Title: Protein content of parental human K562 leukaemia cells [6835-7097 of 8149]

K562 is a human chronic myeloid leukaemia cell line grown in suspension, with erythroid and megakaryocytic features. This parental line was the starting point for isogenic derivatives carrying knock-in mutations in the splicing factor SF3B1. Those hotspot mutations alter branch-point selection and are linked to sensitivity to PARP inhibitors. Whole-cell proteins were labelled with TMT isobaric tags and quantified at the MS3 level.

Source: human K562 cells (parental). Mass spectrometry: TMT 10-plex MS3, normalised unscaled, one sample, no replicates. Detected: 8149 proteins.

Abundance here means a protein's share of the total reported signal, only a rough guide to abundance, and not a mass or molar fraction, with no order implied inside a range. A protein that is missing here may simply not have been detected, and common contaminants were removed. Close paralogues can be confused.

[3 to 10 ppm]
  (Lyso)-N-acylphosphatidylethanolamine lipase (ABHD4)
  1-acylglycerol-3-phosphate O-acyltransferase ABHD5 (ABHD5)
  AC138894.1
  Acyl-CoA-binding domain-containing protein 7 (ACBD7)
  Angiogenic factor with G patch and FHA domains 1 (AGGF1)
  UDP-N-acetylglucosamine transferase subunit ALG13 (ALG13)
  S-adenosylmethionine decarboxylase proenzyme (AMD1)
  Anaphase-promoting complex subunit 16 (ANAPC16)
  Ankyrin repeat and IBR domain-containing protein 1 (ANKIB1)
  AP-4 complex subunit sigma-1 (AP4S1)
  Rho GTPase-activating protein 26 (ARHGAP26)
  ADP-ribosylation factor-like protein 13B (ARL13B)
  Armadillo repeat-containing X-linked protein 5 (ARMCX5)
  Arf-GAP with SH3 domain, ANK repeat and PH domain-containing protein 2 (ASAP2)
  Single-strand DNA endonuclease ASTE1 (ASTE1)
  Alpha-tubulin N-acetyltransferase 1 (ATAT1)
  Cyclic AMP-dependent transcription factor ATF-3 (ATF3)
  Sodium/potassium-transporting ATPase subunit beta-1 (ATP1B1)
  Zinc-alpha-2-glycoprotein (AZGP1)
  Butyrophilin subfamily 3 member A3 (BTN3A3)
  chromosome 10 open reading frame 76 (C10orf76)
  chromosome 15 open reading frame 41 (C15orf41)
  chromosome 1 open reading frame 109 (C1orf109)
  chromosome 21 open reading frame 2 (C21orf2)
  Complement C3 (C3)
  Complement C4-A (C4A)
  Uncharacterized protein C6orf47 (C6orf47)
  Bombesin receptor-activated protein C6orf89 (C6orf89)
  Calmodulin-regulated spectrin-associated protein 2 (CAMSAP2)
  F-actin-uncapping protein LRRC16A (CARMIL1)
  E3 ubiquitin-protein ligase CBL-B (CBLB)
  G1/S-specific cyclin-E1 (CCNE1)
  Cyclin-dependent kinase inhibitor 1B (CDKN1B)
  Centrosomal protein of 295 kDa (CEP295)
  Centrosomal protein of 72 kDa (CEP72)
  Charged multivesicular body protein 4a (CHMP4A)
  Carbohydrate sulfotransferase 10 (CHST10)
  Cyclin-dependent kinases regulatory subunit 2 (CKS2)
  Bis(monoacylglycero)phosphate synthase CLN5 (CLN5)
  Calponin-1 (CNN1)
  DNA-directed RNA polymerase III subunit RPC9 (CRCP)
  Alpha-crystallin B chain (CRYAB)
  Cytohesin-3 (CYTH3)
  DEP domain-containing protein 7 (DEPDC7)
  Disco-interacting protein 2 homolog A (DIP2A)
  Disco-interacting protein 2 homolog C (DIP2C)
  Dynein axonemal light chain 1 (DNAL1)
  dopey family member 1 (DOPEY1)
  Endonuclease/exonuclease/phosphatase family domain-containing protein 1 (EEPD1)
  Zinc phosphodiesterase ELAC protein 1 (ELAC1)
  Embigin (EMB)
  Ergosterol biosynthetic protein 28 homolog (ERG28)
  Protein EVI2B (EVI2B)
  Proteinase-activated receptor 4 (F2RL3)
  Fatty-acid amide hydrolase 1 (FAAH)
  family with sequence similarity 126 member B (FAM126B)
  Protein FAM89A (FAM89A)
  F-box/LRR-repeat protein 6 (FBXL6)
  F-box only protein 46 (FBXO46)
  F-box/WD repeat-containing protein 8 (FBXW8)
  Protein FMC1 homolog (FMC1)
  Fibronectin (FN1)
  Forkhead box protein J2 (FOXJ2)
  FERM domain-containing protein 4B (FRMD4B)
  Fibronectin type III and SPRY domain-containing protein 1 (FSD1)
  GA-binding protein subunit beta-2 (GABPB2)
  Ganglioside-induced differentiation-associated protein 1 (GDAP1)
  Gem-associated protein 7 (GEMIN7)
  GTPase IMAP family member 2 (GIMAP2)
  Golgi reassembly-stacking protein 1 (GORASP1)
  Vasculin-like protein 1 (GPBP1L1)
  General transcription factor IIH subunit 5 (GTF2H5)
  GTP-binding protein 8 (GTPBP8)
  Intracellular hyaluronan-binding protein 4 (HABP4)
  Very-long-chain (3R)-3-hydroxyacyl-CoA dehydratase 2 (HACD2)
  DNA helicase B (HELB)
  Probable E3 ubiquitin-protein ligase HERC3 (HERC3)
  HLA class I histocompatibility antigen, alpha chain F (HLA-F)
  HMG domain-containing protein 4 (HMGXB4)
  Hsap38.chr1.41082433.41083158.+
  Heat shock factor protein 2 (HSF2)
  DNA-binding protein inhibitor ID-3 (ID3)
  Intraflagellar transport protein 140 homolog (IFT140)
  Intraflagellar transport protein 172 homolog (IFT172)
  INO80 complex subunit B (INO80B)
  INO80 complex subunit C (INO80C)
  Actin-binding protein IPP (IPP)
  Interferon regulatory factor 1 (IRF1)
  Integrin beta-3 (ITGB3)
  Centromere protein R (ITGB3BP)
  Bifunctional peptidase and (3S)-lysyl hydroxylase JMJD7 (JMJD7)
  Josephin-1 (JOSD1)
  Transcription factor Jun (JUN)
  Kelch repeat and BTB domain-containing protein 6 (KBTBD6)
  Potassium voltage-gated channel subfamily KQT member 5 (KCNQ5)
  BTB/POZ domain-containing protein KCTD18 (KCTD18)
  BTB/POZ domain-containing protein KCTD20 (KCTD20)
  Bifunctional peptidase and arginyl-hydroxylase JMJD5 (KDM8)
  Kinesin-like protein KIF7 (KIF7)
  Krueppel-like factor 16 (KLF16)
  Kelch-like protein 8 (KLHL8)
  KxDL motif-containing protein 1 (KXD1)
  Protein LBH (LBH)
  Tyrosine-protein kinase Lck (LCK)
  Galectin-related protein (LGALSL)
  Leucine-rich repeat-containing protein 58 (LRRC58)
  Leucine-rich repeat and coiled-coil domain-containing protein 1 (LRRCC1)
  Epididymis-specific alpha-mannosidase (MAN2B2)
  Dual specificity mitogen-activated protein kinase kinase 5 (MAP2K5)
  Mitogen-activated protein kinase kinase kinase 1 (MAP3K1)
  C-Jun-amino-terminal kinase-interacting protein 3 (MAPK8IP3)
  Induced myeloid leukemia cell differentiation protein Mcl-1 (MCL1)
  Mucolipin-1 (MCOLN1)
  Histone-lysine N-methyltransferase MECOM (MECOM)
  Mediator of RNA polymerase II transcription subunit 25 (MED25)
  Methionine aminopeptidase 1D, mitochondrial (METAP1D)
  Lysosomal dipeptide transporter MFSD1 (MFSD1)
  Molybdate-anion transporter (MFSD5)
  Alpha-1,3-mannosyl-glycoprotein 4-beta-N-acetylglucosaminyltransferase B (MGAT4B)
  megakaryoblastic leukemia (translocation) 1 (MKL1)
  MAP kinase-interacting serine/threonine-protein kinase 2 (MKNK2)
  Myeloid leukemia factor 1 (MLF1)
  Mannose-P-dolichol utilization defect 1 protein (MPDU1)
  Mpv17-like protein 2 (MPV17L2)
  MRN complex-interacting protein (MRNIP)
  NADH-ubiquinone oxidoreductase chain 1 (MT-ND1)
  Metallothionein-1F (MT1F)
  Maturin (MTURN)
  Structure-specific endonuclease subunit MUS81 (MUS81)
  Myosin-7 (MYH7)
  Unconventional myosin-X (MYO10)
  Mitotic-spindle organizing protein 1 (MZT1)
  Beta-soluble NSF attachment protein (NAPB)
  Alpha/beta-tubulin-N-acetyltransferase 9 (NAT9)
  Negative regulator of P-body association (NBDY)
  Nuclear receptor coactivator 4 (NCOA4)
  Nuclear distribution protein nudE-like 1 (NDEL1)
  Bifunctional heparan sulfate N-deacetylase/N-sulfotransferase 1 (NDST1)
  Arginine-hydroxylase NDUFAF5, mitochondrial (NDUFAF5)
  Neurofilament heavy polypeptide (NEFH)
  NLR family member X1 (NLRX1)
  Neurogenic locus notch homolog protein 1 (NOTCH1)
  Neurogenic locus notch homolog protein 2 (NOTCH2)
  Neuroplastin (NPTN)
  Nucleoredoxin (NXN)
  tRNA N6-adenosine threonylcarbamoyltransferase, mitochondrial (OSGEPL1)
  PAXIP1-associated glutamate-rich protein 1 (PAGR1)
  Partner and localizer of BRCA2 (PALB2)
  Protein-glucosylgalactosylhydroxylysine glucosidase (PGGHG)
  Pleckstrin homology-like domain family B member 3 (PHLDB3)
  PH domain leucine-rich repeat-containing protein phosphatase 1 (PHLPP1)
  Phosphatidylinositol N-acetylglucosaminyltransferase subunit Q (PIGQ)
  Phosphatidylinositol 4-phosphate 5-kinase type-1 gamma (PIP5K1C)
  Cytoplasmic phosphatidylinositol transfer protein 1 (PITPNC1)
  Pleckstrin homology domain-containing family A member 3 (PLEKHA3)
  Pleckstrin homology domain-containing family A member 4 (PLEKHA4)
  DNA-directed RNA polymerases I, II, and III subunit RPABC2 (POLR2F)
  Serum paraoxonase/arylesterase 2 (PON2)
  Liprin-beta-2 (PPFIBP2)
  Protein phosphatase 1 regulatory subunit 12B (PPP1R12B)
  Protein phosphatase 1 regulatory subunit 37 (PPP1R37)
  Serine/threonine-protein phosphatase 2A 56 kDa regulatory subunit beta isoform (PPP2R5B)
  Presenilin-1 (PSEN1)
  Protein tyrosine phosphatase type IVA 1 (PTP4A1)
  Ras-related protein Rab-27B (RAB27B)
  RAB34, member RAS oncogene family (RAB34)
  Ras-related protein Rab-3A (RAB3A)
  Ras-related protein Rab-40C (RAB40C)
  Ras-related C3 botulinum toxin substrate 3 (RAC3)
  Ral GTPase-activating protein subunit alpha-2 (RALGAPA2)
  Ran guanine nucleotide release factor (RANGRF)
  Ras association domain-containing protein 1 (RASSF1)
  Ras association domain-containing protein 7 (RASSF7)
  Probable RNA-binding protein 18 (RBM18)
  Calcipressin-1 (RCAN1)
  RCC1 and BTB domain-containing protein 1 (RCBTB1)
  Ral guanine nucleotide dissociation stimulator-like 2 (RGL2)
  Regulator of G-protein signaling 14 (RGS14)
  Rhomboid-related protein 4 (RHBDD1)
  Rhophilin-2 (RHPN2)
  Ribonuclease H1 (RNASEH1)
  Protein rogdi homolog (ROGDI)
  Ribonuclease P protein subunit p21 (RPP21)
  Ras-related protein R-Ras (RRAS)
  Radical S-adenosyl methionine domain-containing protein 1, mitochondrial (RSAD1)
  Protein S100-A8 (S100A8)
  SAC3 domain-containing protein 1 (SAC3D1)
  Sal-like protein 2 (SALL2)
  Histone-lysine N-methyltransferase SETD1B (SETD1B)
  Histone-lysine N-methyltransferase SETD5 (SETD5)
  Swi5-dependent recombination DNA repair protein 1 homolog (SFR1)
  Sideroflexin-3 (SFXN3)
  Apoptosis regulatory protein Siva (SIVA1)
  Homeobox protein SIX5 (SIX5)
  Natural resistance-associated macrophage protein 2 (SLC11A2)
  CMP-sialic acid transporter (SLC35A1)
  Zinc transporter ZIP11 (SLC39A11)
  Zinc transporter ZIP6 (SLC39A6)
  Band 3 anion transport protein (SLC4A1)
  SMC5-SMC6 complex localization factor protein 2 (SLF2)
  Small integral membrane protein 7 (SMIM7)
  E3 ubiquitin-protein ligase SMURF2 (SMURF2)
  snRNA-activating protein complex subunit 2 (SNAPC2)
  Alpha-synuclein (SNCA)
  Transcription factor SOX-6 (SOX6)
  Sperm protein associated with the nucleus on the X chromosome B1 (SPANXB1)
  Calcium-responsive transactivator (SS18L1)
  StAR-related lipid transfer protein 5 (STARD5)
  Suppressor of fused homolog (SUFU)
  Sulfotransferase 1A1 (SULT1A1)
  Surfeit locus protein 2 (SURF2)
  Small vasohibin-binding protein (SVBP)
  TGF-beta-activated kinase 1 and MAP3K7-binding protein 3 (TAB3)
  TATA box-binding protein-associated factor RNA polymerase I subunit C (TAF1C)
  TBC1 domain family member 8 (TBC1D8)
  AP-4 complex accessory subunit Tepsin (TEPSIN)
  Methylcytosine dioxygenase TET2 (TET2)
  dTDP-D-glucose 4,6-dehydratase (TGDS)
  THAP domain-containing protein 11 (THAP11)
  DNA transposase THAP9 (THAP9)
  U6 snRNA (guanine-N(2))-methyltransferase THUMPD2 (THUMPD2)
  Talin rod domain-containing protein 1 (TLNRD1)
  Transmembrane protein 14C (TMEM14C)
  Transmembrane protein 177 (TMEM177)
  transmembrane protein 199 (TMEM199)
  Transmembrane protein 59 (TMEM59)
  TOM1-like protein 1 (TOM1L1)
  TNF receptor-associated factor 5 (TRAF5)
  E3 ubiquitin-protein ligase TRAF7 (TRAF7)
  TPR and ankyrin repeat-containing protein 1 (TRANK1)
  E3 ubiquitin-protein ligase TRIM68 (TRIM68)
  E3 ubiquitin-protein ligase TRIM8 (TRIM8)
  tRNA 2'-phosphotransferase 1 (TRPT1)
  Tetraspanin-17 (TSPAN17)
  Tetraspanin-3 (TSPAN3)
  Tetraspanin-31 (TSPAN31)
  Tetratricopeptide repeat protein 12 (TTC12)
  Tubulin delta chain (TUBD1)
  UL16-binding protein 2 (ULBP2)
  Protein unc-93 homolog B1 (UNC93B1)
  Ubiquinol-cytochrome-c reductase complex assembly factor 3 (UQCC3)
  Basic helix-loop-helix domain-containing protein USF3 (USF3)
  Vacuole membrane protein 1 (VMP1)
  Zinc finger and BTB domain-containing protein 10 (ZBTB10)
  Zinc finger and BTB domain-containing protein 39 (ZBTB39)
  Zinc finger CCHC domain-containing protein 10 (ZCCHC10)
  Protein zer-1 homolog (ZER1)
  Zinc finger protein 1 homolog (ZFP1)
  mRNA decay activator protein ZFP36L2 (ZFP36L2)
  Zinc finger protein 62 homolog (ZFP62)
  Zinc finger protein with KRAB and SCAN domains 4 (ZKSCAN4)
  Zinc finger protein with KRAB and SCAN domains 5 (ZKSCAN5)
  Zinc finger MYM-type protein 6 (ZMYM6)
  Zinc finger protein 280B (ZNF280B)
  Zinc finger protein 3 (ZNF3)
  Zinc finger protein 324A (ZNF324)
  Zinc finger protein 579 (ZNF579)
  Zinc finger protein 581 (ZNF581)
  Zinc finger protein 672 (ZNF672)
  Zinc finger protein 70 (ZNF70)
  Zinc finger HIT domain-containing protein 1 (ZNHIT1)
  DNA annealing helicase and endonuclease ZRANB3 (ZRANB3)
  Zinc finger protein ZXDC (ZXDC)